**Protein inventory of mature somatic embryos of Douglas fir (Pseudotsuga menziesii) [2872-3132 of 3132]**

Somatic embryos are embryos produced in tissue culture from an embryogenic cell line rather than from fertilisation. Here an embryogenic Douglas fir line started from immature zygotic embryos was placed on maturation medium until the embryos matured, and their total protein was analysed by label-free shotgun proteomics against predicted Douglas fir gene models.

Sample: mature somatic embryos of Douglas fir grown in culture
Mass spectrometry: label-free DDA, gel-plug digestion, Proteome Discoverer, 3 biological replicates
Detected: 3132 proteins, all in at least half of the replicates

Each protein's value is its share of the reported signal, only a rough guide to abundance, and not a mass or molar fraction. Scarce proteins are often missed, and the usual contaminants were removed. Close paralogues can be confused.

| id | protein | share (ppm) | found in |
| --- | --- | --- | --- |
| PSME_00022759-RA | quinone oxidoreductase-like protein 2 homolog | 9.5 | 3/3 |
| PSME_00038130-RA | mitochondrial carnitine/acylcarnitine carrier-like protein | 9.5 | 3/3 |
| PSME_00000628-RA | Fatty acid hydroxylase superfamily isoform 2 | 9.5 | 2/3 |
| PSME_00052685-RA |  | 9.5 | 3/3 |
| PSME_00015277-RA | L-arabinokinase | 9.5 | 2/3 |
| PSME_00025480-RA | callose synthase 3 | 9.5 | 3/3 |
| PSME_00003032-RA | acyl-coenzyme A oxidase 3, peroxisomal-like isoform X1 | 9.4 | 3/3 |
| PSME_00054700-RA | UDP-glycosyltransferase 85A2-like | 9.4 | 3/3 |
| PSME_00052836-RA | aspartic proteinase nepenthesin-1-like | 9.3 | 3/3 |
| PSME_00004325-RA | transmembrane 9 superfamily member 1 | 9.3 | 2/3 |
| PSME_00022761-RA | quinone oxidoreductase-like protein 2 homolog | 9.3 | 3/3 |
| PSME_00033200-RA | peroxidase 12-like | 9.2 | 3/3 |
| PSME_00049807-RA | photosystem I reaction center subunit N, chloroplastic-like | 9.2 | 3/3 |
| PSME_00048660-RA | 12-oxophytodienoate reductase 7 | 9.2 | 3/3 |
| PSME_00012066-RA | dynamin-related protein 4C-like | 9.1 | 2/3 |
| PSME_00000833-RA | villin-4 | 9.1 | 3/3 |
| PSME_00056585-RA | probable indole-3-acetic acid-amido synthetase GH3.5 | 9.1 | 3/3 |
| PSME_00050096-RA | probable xyloglucan endotransglucosylase/hydrolase protein B | 9.1 | 2/3 |
| PSME_00000878-RA | Uncharacterized protein isoform 2 | 9.1 | 3/3 |
| PSME_00012989-RA | photosystem II protein D2 (chloroplast) | 9 | 2/3 |
| PSME_00044712-RA | aarF domain-containing protein kinase 4 | 9 | 2/3 |
| PSME_00041186-RA | protein HOTHEAD-like isoform X1 | 9 | 2/3 |
| PSME_00044760-RA | protein LSM12 homolog A-like | 9 | 3/3 |
| PSME_00019910-RA | probable protein arginine N-methyltransferase 3 | 9 | 2/3 |
| PSME_00017062-RA |  | 9 | 3/3 |
| PSME_00054597-RA | early nodulin-like protein 1 | 9 | 3/3 |
| PSME_00046523-RA | probable protein phosphatase 2C 44 | 9 | 2/3 |
| PSME_00039258-RA | expansin-like protein precursor | 9 | 3/3 |
| PSME_00039816-RA | DNA-binding protein DDB_G0278111-like isoform X2 | 8.9 | 2/3 |
| PSME_00049737-RA | actin | 8.9 | 3/3 |
| PSME_00020902-RA | bark storage protein A | 8.9 | 3/3 |
| PSME_00046694-RA | Rubredoxin-like superfamily protein | 8.9 | 2/3 |
| PSME_00036722-RA | probable linoleate 9S-lipoxygenase 5 | 8.8 | 3/3 |
| PSME_00026241-RA | probable receptor protein kinase TMK1 | 8.8 | 2/3 |
| PSME_00000600-RA | COP9 signalosome complex subunit 6a | 8.8 | 3/3 |
| PSME_00047572-RA | caleosin isoform X1 | 8.8 | 3/3 |
| PSME_00008314-RA | probable pectinesterase/pectinesterase inhibitor 51 | 8.8 | 3/3 |
| PSME_00044121-RA | feruloyl CoA ortho-hydroxylase 2-like | 8.8 | 2/3 |
| PSME_00008087-RA | LOW QUALITY PROTEIN: probable alanine--tRNA ligase, chloroplastic | 8.7 | 3/3 |
| PSME_00045008-RA | 2-methylene-furan-3-one reductase-like | 8.6 | 3/3 |
| PSME_00004399-RA | expansin-like B1 | 8.6 | 3/3 |
| PSME_00024735-RA | UDP-arabinopyranose mutase 1 | 8.6 | 2/3 |
| PSME_00014093-RA | alpha-galactosidase isoform X1 | 8.6 | 2/3 |
| PSME_00020187-RA | peroxisomal fatty acid beta-oxidation multifunctional protein AIM1-like | 8.6 | 3/3 |
| PSME_00038357-RA | peroxidase 55-like | 8.5 | 3/3 |
| PSME_00038197-RA | gamma-D-glutamyl-meso-diaminopimelate peptidase | 8.5 | 3/3 |
| PSME_00010331-RA | isocitrate lyase-like | 8.5 | 3/3 |
| PSME_00027010-RA | extensin-2 isoform X1 | 8.5 | 2/3 |
| PSME_00036887-RA | ATP synthase CF1 beta chain (chloroplast) | 8.5 | 3/3 |
| PSME_00003192-RA | EH domain-containing protein 1 | 8.5 | 2/3 |
| PSME_00019854-RA | lipase-like PAD4 | 8.4 | 3/3 |
| PSME_00004895-RA | phosphomethylpyrimidine synthase, chloroplastic isoform X1 | 8.4 | 2/3 |
| PSME_00001221-RA | alcohol dehydrogenase-like 4-like | 8.4 | 3/3 |
| PSME_00020014-RA | vacuolar protein sorting-associated protein 20 homolog 2-like | 8.4 | 3/3 |
| PSME_00013340-RA | serine/threonine-protein kinase HT1 | 8.2 | 2/3 |
| PSME_00022645-RA | probable polygalacturonase | 8.2 | 2/3 |
| PSME_00012870-RA | Coatomer subunit beta-1 | 8.2 | 2/3 |
| PSME_00008919-RA | uninformative | 8.1 | 2/3 |
| PSME_00024729-RA | LOW QUALITY PROTEIN: serine carboxypeptidase 2-like | 8.1 | 3/3 |
| PSME_00029685-RA | endoplasmic oxidoreductin-2-like isoform X1 | 8.1 | 3/3 |
| PSME_00025634-RA | DNA ligase 1 | 8.1 | 3/3 |
| PSME_00035744-RA | Fe superoxide dismutase 2 isoform 2, partial | 8.1 | 2/3 |
| PSME_00008174-RA | ARM repeat superfamily protein isoform 1 | 8 | 2/3 |
| PSME_00039953-RA | GTP binding protein | 8 | 3/3 |
| PSME_00003878-RA | sucrose synthase 3-like | 7.9 | 2/3 |
| PSME_00010581-RA | nardilysin | 7.9 | 2/3 |
| PSME_00030932-RA | probable serine/threonine-protein kinase At5g41260 | 7.9 | 3/3 |
| PSME_00004841-RA | protein PEROXIN-4 isoform X1 | 7.9 | 2/3 |
| PSME_00010995-RA | putative 3,4-dihydroxy-2-butanone kinase isoform X1 | 7.9 | 2/3 |
| PSME_00055362-RA | glutathione S-transferase U17-like | 7.9 | 3/3 |
| PSME_00007472-RA | polygalacturonase QRT3 isoform X1 | 7.8 | 2/3 |
| PSME_00041032-RA | cell division protein FtsZ homolog 2-2, chloroplastic | 7.8 | 3/3 |
| PSME_00020763-RA | novel plant SNARE 11 | 7.7 | 3/3 |
| PSME_00001699-RA | probable acyl-activating enzyme 1, peroxisomal | 7.7 | 3/3 |
| PSME_00043898-RA | L-arabinokinase | 7.7 | 3/3 |
| PSME_00044099-RA | RNA-binding protein PNO1 | 7.7 | 2/3 |
| PSME_00036672-RA | putative amidase C869.01-like isoform X3 | 7.7 | 3/3 |
| PSME_00009806-RA | zeaxanthin epoxidase, chloroplastic-like | 7.7 | 3/3 |
| PSME_00050167-RA | cytochrome B5 isoform D | 7.7 | 2/3 |
| PSME_00024161-RA | adenosine kinase 2 | 7.7 | 3/3 |
| PSME_00023510-RA | RAN GTPase-activating protein 2 | 7.7 | 2/3 |
| PSME_00012141-RA | LOW QUALITY PROTEIN: probable inactive purple acid phosphatase 1 | 7.6 | 2/3 |
| PSME_00017292-RA | 3-deoxy-manno-octulosonate cytidylyltransferase, mitochondrial-like | 7.6 | 3/3 |
| PSME_00006885-RA | bifunctional dihydroflavonol 4-reductase/flavanone 4-reductase | 7.6 | 2/3 |
| PSME_00001632-RA | exocyst complex component EXO70A1 | 7.5 | 3/3 |
| PSME_00055291-RA | UDP-glycosyltransferase 74E1 | 7.5 | 2/3 |
| PSME_00051840-RA | UF642 l-GalL-responsive protein 1 | 7.5 | 3/3 |
| PSME_00007553-RA | GTP-binding protein YPTM2 | 7.5 | 3/3 |
| PSME_00026021-RA | carboxypeptidase Y-like | 7.5 | 2/3 |
| PSME_00028437-RA | phytochrome-associated serine/threonine-protein phosphatase | 7.5 | 3/3 |
| PSME_00026931-RA | beta-galactosidase 3 isoform X2 | 7.4 | 2/3 |
| PSME_00044818-RA | Uncharacterized protein isoform 2 | 7.4 | 3/3 |
| PSME_00023846-RA | LOW QUALITY PROTEIN: replication protein A 70 kDa DNA-binding subunit A-like | 7.4 | 3/3 |
| PSME_00012408-RA | DNA-directed RNA polymerase I subunit rpa49 | 7.4 | 3/3 |
| PSME_00044646-RA |  | 7.3 | 2/3 |
| PSME_00035517-RA | coatomer subunit epsilon-1 | 7.3 | 3/3 |
| PSME_00048671-RA | Flavonol 4'-sulfotransferase, putative | 7.2 | 2/3 |
| PSME_00011482-RA | alpha-amylase-like | 7.2 | 3/3 |
| PSME_00001319-RA | Raffinose synthase family protein isoform 3 | 7.2 | 3/3 |
| PSME_00054095-RA | phytoene dehydrogenase, chloroplastic/chromoplastic-like isoform X1 | 7.1 | 2/3 |
| PSME_00002333-RA | probable carboxylesterase 15 | 7.1 | 2/3 |
| PSME_00018616-RA | endoglucanase 24-like | 7 | 3/3 |
| PSME_00022143-RA | nucleotide binding protein, putative | 7 | 2/3 |
| PSME_00000729-RA | RNA polymerase II transcriptional coactivator KELP | 7 | 2/3 |
| PSME_00033320-RA | glycine-rich RNA-binding protein 6, mitochondrial | 7 | 3/3 |
| PSME_00019120-RA | BSD domain containing protein | 6.9 | 2/3 |
| PSME_00042297-RA | glutathione s-transferase, putative | 6.9 | 3/3 |
| PSME_00019628-RA | 26S proteasome non-ATPase regulatory subunit 5 | 6.9 | 3/3 |
| PSME_00039344-RA | UDP-glycosyltransferase 85A2-like | 6.8 | 2/3 |
| PSME_00021528-RA | cytochrome b5 | 6.8 | 3/3 |
| PSME_00024021-RA | eukaryotic translation initiation factor 3 subunit L-like | 6.7 | 3/3 |
| PSME_00006420-RA | conserved oligomeric Golgi complex subunit 3 | 6.7 | 3/3 |
| PSME_00041964-RA | probable tocopherol O-methyltransferase, chloroplastic | 6.7 | 2/3 |
| PSME_00000960-RA | expansin-A1 | 6.6 | 2/3 |
| PSME_00000912-RA | 2-oxoisovalerate dehydrogenase subunit beta 1, mitochondrial isoform X1 | 6.6 | 3/3 |
| PSME_00006929-RA | ras-related protein RABD1 | 6.5 | 3/3 |
| PSME_00037400-RA | adenylosuccinate lyase-like | 6.5 | 2/3 |
| PSME_00057055-RA | LOW QUALITY PROTEIN: H/ACA ribonucleoprotein complex subunit 4-like | 6.5 | 3/3 |
| PSME_00002523-RA | V-type proton ATPase subunit a3 | 6.5 | 3/3 |
| K1H5_HUMAN |  | 6.4 | 2/3 |
| PSME_00020693-RA | cell division cycle protein 48 homolog | 6.4 | 2/3 |
| PSME_00005764-RA | alpha,alpha-trehalose-phosphate synthase | 6.4 | 3/3 |
| PSME_00026854-RA | embryonic protein DC-8 isoform X2 | 6.3 | 2/3 |
| PSME_00014711-RA | cytochrome b-c1 complex subunit 7-2-like, partial | 6.3 | 3/3 |
| PSME_00030854-RA | (-)-camphene/tricyclene synthase, chloroplastic-like isoform X2 | 6.3 | 2/3 |
| PSME_00020650-RA | probable galactinol--sucrose galactosyltransferase 2 isoform X1 | 6.2 | 3/3 |
| PSME_00020165-RA | SCY1-like protein 2 | 6.2 | 3/3 |
| PSME_00029181-RA | retinol dehydrogenase 12-like isoform X1 | 6.2 | 3/3 |
| PSME_00055465-RA | dihydropyrimidinase | 6.1 | 2/3 |
| PSME_00053489-RA | Uncharacterized protein isoform 2 | 6.1 | 2/3 |
| PSME_00033470-RA | probable WRKY transcription factor 71 | 6.1 | 2/3 |
| PSME_00037675-RA | glutathione S-transferase U17-like isoform X2 | 6 | 3/3 |
| PSME_00040978-RA | UDP-glycosyltransferase 74F1-like | 6 | 2/3 |
| PSME_00005378-RA | vacuolar protein sorting-associated protein 35B | 5.9 | 3/3 |
| PSME_00032646-RA | serine/threonine-protein kinase 24 isoform X2 | 5.9 | 3/3 |
| PSME_00026527-RA | katanin p60 ATPase-containing subunit A1 | 5.8 | 3/3 |
| PSME_00019617-RA | adipocyte plasma membrane-associated protein-like | 5.8 | 2/3 |
| PSME_00001081-RA | porphobilinogen deaminase, chloroplastic-like isoform X3 | 5.8 | 3/3 |
| PSME_00055970-RA | beta-amylase 1, chloroplastic | 5.8 | 3/3 |
| PSME_00020858-RA | Sar1-family small GTPase | 5.7 | 2/3 |
| PSME_00043770-RA | ADP-ribosylation factor-like protein 8B | 5.7 | 2/3 |
| PSME_00006331-RA | 18.1 kDa class I heat shock protein-like | 5.7 | 3/3 |
| PSME_00001080-RA | probable beta-D-xylosidase 5 | 5.6 | 3/3 |
| PSME_00003670-RA | galactose oxidase | 5.6 | 2/3 |
| PSME_00036992-RA | not_annotated | 5.6 | 2/3 |
| PSME_00010733-RA | trans-cinnamate 4-monooxygenase | 5.6 | 2/3 |
| PSME_00000539-RA | haloacid dehalogenase-like hydrolase domain-containing protein At2g33255 | 5.6 | 2/3 |
| PSME_00039623-RA | ribulose-1,5 bisphosphate carboxylase/oxygenase large subunit N-methyltransferase, chloroplastic | 5.5 | 3/3 |
| PSME_00056928-RA | disease resistance response protein 206-like | 5.5 | 2/3 |
| PSME_00023615-RA | gamma tubulin | 5.5 | 2/3 |
| PSME_00002680-RA | hydroquinone glucosyltransferase-like | 5.5 | 3/3 |
| PSME_00030822-RA | peptide-N4-(N-acetyl-beta-glucosaminyl)asparagine amidase A-like isoform X2 | 5.4 | 2/3 |
| PSME_00007157-RA | bark storage protein A-like isoform X1 | 5.4 | 2/3 |
| PSME_00002098-RA | DNA (cytosine-5)-methyltransferase 1-like isoform X1 | 5.4 | 2/3 |
| PSME_00045964-RA | isoflavone reductase-like protein | 5.3 | 2/3 |
| PSME_00029973-RA | scopoletin glucosyltransferase | 5.3 | 3/3 |
| PSME_00000872-RA | mitochondrial fission 1 protein A | 5.3 | 3/3 |
| K1HB_HUMAN |  | 5.3 | 2/3 |
| PSME_00001854-RA | 28 kDa ribonucleoprotein, chloroplastic isoform X2 | 5.3 | 2/3 |
| PSME_00052837-RA | aspartic proteinase nepenthesin-1-like | 5.2 | 2/3 |
| PSME_00016862-RA | histone acetyltransferase HAC1 | 5.2 | 2/3 |
| PSME_00055208-RA | not_annotated | 5.2 | 3/3 |
| PSME_00029877-RA | alpha carbonic anhydrase 7 | 5.2 | 2/3 |
| PSME_00005113-RA | Peroxidase 5 | 5.2 | 3/3 |
| PSME_00028016-RA | 2-alkenal reductase (NADP(+)-dependent)-like | 5.1 | 2/3 |
| PSME_00000585-RA | delta-1-pyrroline-5-carboxylate synthase | 5.1 | 2/3 |
| PSME_00045097-RA | glucan endo-1,3-beta-glucosidase 3 isoform X2 | 5.1 | 2/3 |
| PSME_00029109-RA | protein HOTHEAD-like | 5.1 | 3/3 |
| PSME_00014221-RA | lactoylglutathione lyase, putative | 5 | 2/3 |
| PSME_00001519-RA | beta-glucosidase 24-like | 5 | 3/3 |
| PSME_00000497-RA | peptidyl-prolyl cis-trans isomerase CYP38, chloroplastic | 4.9 | 3/3 |
| PSME_00048255-RA | DAG protein, chloroplastic-like | 4.9 | 2/3 |
| PSME_00018736-RA | peroxisomal (S)-2-hydroxy-acid oxidase GLO1-like | 4.9 | 2/3 |
| PSME_00014442-RA | peroxidase 12 | 4.8 | 3/3 |
| PSME_00032385-RA | neutral alpha-glucosidase C-like | 4.8 | 2/3 |
| PSME_00047514-RA | non-specific lipid-transfer protein 4 | 4.8 | 2/3 |
| PSME_00006970-RA | eukaryotic peptide chain release factor subunit 1-3 | 4.8 | 2/3 |
| PSME_00003315-RA | proline-rich receptor-like protein kinase PERK1 | 4.7 | 3/3 |
| PSME_00011666-RA | Senescence/dehydration-associated protein-related isoform 3 | 4.6 | 3/3 |
| PSME_00030178-RA | uridine-cytidine kinase C | 4.6 | 3/3 |
| PSME_00047035-RA | CAAX prenyl protease 1 homolog | 4.5 | 2/3 |
| PSME_00047618-RA | patellin-6 | 4.5 | 2/3 |
| PSME_00011841-RA | LOW QUALITY PROTEIN: triacylglycerol lipase 2-like | 4.5 | 2/3 |
| PSME_00033686-RA | Xyloglucan endotransglucosylase/hydrolase protein 32 isoform 1 | 4.5 | 3/3 |
| PSME_00030435-RA | allantoate deiminase | 4.5 | 2/3 |
| PSME_00001508-RA | uninformative | 4.4 | 3/3 |
| PSME_00007380-RA | probable adenylate kinase 1, chloroplastic | 4.4 | 3/3 |
| PSME_00034908-RA | probable methyltransferase PMT26 | 4.4 | 2/3 |
| PSME_00030812-RA | 26S proteasome non-ATPase regulatory subunit 8 homolog A | 4.4 | 3/3 |
| PSME_00009115-RA | heparanase-like protein 3 isoform X1 | 4.3 | 2/3 |
| PSME_00055559-RA | 3-oxo-Delta(4,5)-steroid 5-beta-reductase | 4.3 | 3/3 |
| PSME_00023315-RA | copper chaperone for superoxide dismutase, chloroplastic | 4.3 | 2/3 |
| PSME_00026859-RA | germin-like protein 5 | 4.3 | 2/3 |
| PSME_00046314-RA | 50S ribosomal protein L18, chloroplast precursor, putative | 4.3 | 3/3 |
| PSME_00027173-RA |  | 4.3 | 2/3 |
| PSME_00016489-RA |  | 4.3 | 2/3 |
| PSME_00004953-RA | Cytochrome P450 76C4 | 4.2 | 3/3 |
| PSME_00015268-RA | GDSL esterase/lipase At5g45910 | 4.2 | 3/3 |
| PSME_00011313-RA | uncharacterized Rho GTPase-activating protein At5g61530 isoform X2 | 4.1 | 3/3 |
| PSME_00055484-RA | cytochrome P450 76C1 | 4.1 | 3/3 |
| PSME_00041249-RA | not_annotated | 4.1 | 2/3 |
| PSME_00002286-RA | tricyclene synthase EBOS, chloroplastic-like | 4 | 2/3 |
| CAS1_BOVIN |  | 4 | 3/3 |
| PSME_00019161-RA | aspartic proteinase Asp1 | 4 | 2/3 |
| PSME_00001343-RA | beta-galactosidase 8 | 3.9 | 2/3 |
| PSME_00014533-RA | GDSL esterase/lipase At4g01130-like | 3.8 | 2/3 |
| PSME_00040732-RA | probable phospholipid hydroperoxide glutathione peroxidase | 3.8 | 2/3 |
| PSME_00044018-RA | RNA and export factor-binding protein 2 | 3.8 | 2/3 |
| PSME_00045631-RA | NAD(P)-binding Rossmann-fold superfamily protein | 3.8 | 2/3 |
| PSME_00015395-RA | Coatomer subunit beta-1 | 3.7 | 2/3 |
| PSME_00049784-RA | light-regulated protein | 3.7 | 2/3 |
| PSME_00051424-RA | Non-specific phospholipase C2 | 3.7 | 3/3 |
| PSME_00019943-RA | zeaxanthin epoxidase, chloroplastic | 3.7 | 3/3 |
| PSME_00027373-RA | subtilisin-like protease SDD1-like | 3.7 | 2/3 |
| PSME_00018807-RA | lipoxygenase isoform X1 | 3.6 | 2/3 |
| PSME_00029411-RA | subtilisin-like protease SBT3.5 | 3.6 | 3/3 |
| PSME_00002845-RA | protein SRG1 | 3.6 | 2/3 |
| PSME_00031660-RA | subtilisin-like protease SBT3.5 | 3.5 | 3/3 |
| PSME_00054702-RA | benzyl alcohol O-benzoyltransferase-like | 3.5 | 2/3 |
| PSME_00028698-RA | psbP domain-containing protein 6, chloroplastic | 3.4 | 2/3 |
| PSME_00013572-RA | BAG family molecular chaperone regulator 1 | 3.4 | 2/3 |
| PSME_00033517-RA | probable carotenoid cleavage dioxygenase 4, chloroplastic | 3.4 | 2/3 |
| PSME_00048638-RA | peroxidase 5-like | 3.3 | 2/3 |
| PSME_00005592-RA | 26S proteasome non-ATPase regulatory subunit 6 | 3.3 | 2/3 |
| PSME_00010658-RA | importin subunit beta-1 | 3.3 | 3/3 |
| PSME_00031912-RA | bifunctional L-3-cyanoalanine synthase/cysteine synthase 2, mitochondrial isoform X1 | 3.3 | 2/3 |
| PSME_00029162-RA | 12-oxophytodienoate reductase 2-like isoform X1 | 3.2 | 2/3 |
| PSME_00045239-RA | pathogen-related protein | 3.2 | 2/3 |
| PSME_00026521-RA | E3 ubiquitin-protein ligase RING1-like | 3.2 | 2/3 |
| PSME_00048747-RA | putative methyltransferase DDB_G0268948 | 3.1 | 3/3 |
| PSME_00050349-RA | Chain A family protein | 3 | 2/3 |
| PSME_00024970-RA | calcium-dependent phosphotriesterase superfamily protein | 3 | 2/3 |
| PSME_00009289-RA | protochlorophyllide reductase | 2.9 | 2/3 |
| PSME_00023630-RA | caffeoylshikimate esterase-like isoform X1 | 2.9 | 2/3 |
| PSME_00049876-RA | probable xyloglucan endotransglucosylase/hydrolase protein 10 | 2.9 | 2/3 |
| PSME_00040254-RA | 1-aminocyclopropane-1-carboxylate oxidase | 2.8 | 3/3 |
| PSME_00003184-RA | 60S ribosomal protein L24-1 isoform 1 | 2.8 | 3/3 |
| PSME_00006661-RA | importin subunit alpha-2 isoform X1 | 2.8 | 2/3 |
| PSME_00017619-RA | caffeic acid 3-O-methyltransferase-like | 2.8 | 2/3 |
| PSME_00007699-RA | peroxidase 16-like | 2.7 | 2/3 |
| PSME_00030829-RA | indole-3-acetic acid-amido synthetase GH3.6 | 2.7 | 2/3 |
| PSME_00037794-RA | germin-like protein subfamily 1 member 13-like | 2.7 | 2/3 |
| PSME_00018133-RA | phosphatidate phosphatase LPIN2-like | 2.7 | 2/3 |
| PSME_00000113-RA | pyridoxal biosynthesis protein PDX2 | 2.6 | 3/3 |
| PSME_00010379-RA | not_annotated | 2.4 | 2/3 |
| PSME_00032232-RA | glutathione-dependent formaldehyde dehydrogenase | 2.3 | 2/3 |
| PSME_00053009-RA | small nuclear ribonucleoprotein-associated proteins B and B' | 2.3 | 2/3 |
| PSME_00003116-RA | aromatic amino acid hydroxylase, partial | 2.3 | 2/3 |
| PSME_00030126-RA | universal stress protein A-like protein isoform X1 | 2.3 | 2/3 |
| PSME_00027505-RA | mitogen-activated protein kinase homolog NTF6 | 2.2 | 2/3 |
| PSME_00044806-RA | thioredoxin X, chloroplastic | 2.2 | 3/3 |
| PSME_00023683-RA | importin subunit beta-1 | 2.1 | 3/3 |
| PSME_00027224-RA | cationic peroxidase 1-like | 2.1 | 3/3 |
| PSME_00039273-RA | glutathione S-transferase F10-like | 2.1 | 2/3 |
| PSME_00021064-RA | BAT2 domain-containing protein 1 | 2 | 3/3 |
| PSME_00047559-RA | cationic peroxidase 1-like | 1.9 | 2/3 |
| PSME_00028795-RA | Zinc finger protein, putative | 1.8 | 2/3 |
| PSME_00007262-RA | bilirubin oxidase-like | 1.7 | 2/3 |
| PSME_00004672-RA | brefeldin A-inhibited guanine nucleotide-exchange protein 5 isoform X2 | 1.7 | 2/3 |
| PSME_00003233-RA | pheophytinase, chloroplastic | 1.6 | 2/3 |
| PSME_00004269-RA | importin-9 | 1.1 | 2/3 |